CCT7, T-complex protein 1 subunit eta in Arabidopsis thaliana

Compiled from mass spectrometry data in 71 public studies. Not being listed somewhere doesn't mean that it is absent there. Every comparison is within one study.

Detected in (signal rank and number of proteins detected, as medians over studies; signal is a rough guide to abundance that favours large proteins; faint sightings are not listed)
cultured cells [rank 150 of 3500 (3 studies, 140 to 310)]
embryo [rank 130 of 1900 (1 study)]
cell suspension culture [rank 280 of 4800 (1 study)]
leaf epidermis [rank 380 of 3700 (1 study)]
leaf epidermis (Arabidopsis thaliana with Fusarium graminearum) [rank 460 of 3600 (1 study)]
mature pollen [rank 540 of 3700 (1 study)]
seedling [rank 570 of 3900 (20 studies, middle half 360 to 680)]
whole plant [rank 650 of 4600 (5 studies, 320 to 1500)]
root [rank 710 of 4800 (7 studies, 270 to 1400)]
dry seed [rank 640 of 2800 (1 study)]
rosette [rank 660 of 2500 (5 studies, 480 to 850)]
seedling (Arabidopsis thaliana with Actinacidiphila bryophytorum) [rank 680 of 2400 (1 study)]
seedling (Arabidopsis thaliana with Actinacidiphila cocklensis) [rank 680 of 2400 (1 study)]
leaf trichomes [rank 440 of 940 (1 study)]
leaf [rank 720 of 2600 (14 studies, middle half 620 to 870)]
shoot [rank 970 of 4400 (5 studies, 560 to 1500)]
seed [rank 730 of 1400 (3 studies, 400 to 1100)]

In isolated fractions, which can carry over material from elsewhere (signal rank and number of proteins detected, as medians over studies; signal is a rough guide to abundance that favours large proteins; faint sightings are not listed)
cell suspension culture, soluble fraction [rank 240 of 6000 (1 study)]
cotyledon, soluble fraction [rank 170 of 1800 (1 study)]
inflorescence, nuclei-enriched extract [rank 420 of 3200 (1 study)]
leaf, ammonium sulfate fraction [rank 290 of 1300 (1 study)]
seed, monosomes [rank 810 of 6300 (1 study)]
leaf, membranes [rank 600 of 2600 (1 study)]
seed, polysomes [rank 1100 of 5300 (1 study)]

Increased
G. diazotrophicus PAL5 volatiles (21 days) vs no volatiles [roots of Arabidopsis thaliana seedlings]: 1.6× (n=3)

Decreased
72 h vs 48 h after imbibition [seeds of Arabidopsis thaliana Col-0]: 2.3× (n=3)

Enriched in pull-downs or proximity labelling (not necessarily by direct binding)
FLAG-His-ZTL decoy pull-down vs FLAG-His-GFP pull-down [anti-FLAG pull-downs from leaves of Arabidopsis thaliana Col-0 plants]: 5× (n=3)
3HA-FBW2 pull-down vs Col-0 control [anti-HA immunoprecipitates from Arabidopsis thaliana seedlings]: 8.9× (n=4)
3HA-FBW2 pull-down in ago1-27 mutant vs Col-0 control [anti-HA immunoprecipitates from Arabidopsis thaliana seedlings]: 6.8× (n=4)
SWP73B-YFP pull-down vs YFP-only control [anti-GFP pull-downs from three-week-old Arabidopsis thaliana plants]: 2.8× (n=6)
TML-GFP pull-down vs Col-0 control pull-down [anti-GFP pull-downs from 5-day-old Arabidopsis thaliana seedlings]: 2.5× (n=3)
TML-AP-2μ-linker-GFP pull-down vs Col-0 control pull-down [anti-GFP pull-downs from 5-day-old Arabidopsis thaliana seedlings]: 2.8× (n=3)